# SCO5901 Uncharacterized RNA methyltransferase SCO5901 in Streptomyces coelicolor

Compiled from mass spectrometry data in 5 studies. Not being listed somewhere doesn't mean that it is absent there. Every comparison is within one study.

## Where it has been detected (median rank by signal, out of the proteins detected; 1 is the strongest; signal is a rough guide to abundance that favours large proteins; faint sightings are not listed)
• cultured cells; #1200 of 1900 (4 studies, 1000 to 1400)

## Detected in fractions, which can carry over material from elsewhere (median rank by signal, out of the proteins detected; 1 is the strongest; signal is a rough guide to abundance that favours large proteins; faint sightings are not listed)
• cultured cells, 70S ribosome fraction; #110 of 390 (1 study)

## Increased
• Streptomyces coelicolor colonies grown on SFM agar; strain 2H1I vs wild type: 2× (n=3)
• Streptomyces coelicolor colonies grown on SFM agar; strain 9H1A vs wild type: 2.5× (n=3)
• 70S ribosome fractions from Streptomyces coelicolor A3(2) wblC deletion mutant cells vs 70S ribosome fractions from wild-type Streptomyces coelicolor A3(2) cells; wblC deletion vs wild type, both treated with tetracycline: 1.6× (n=4)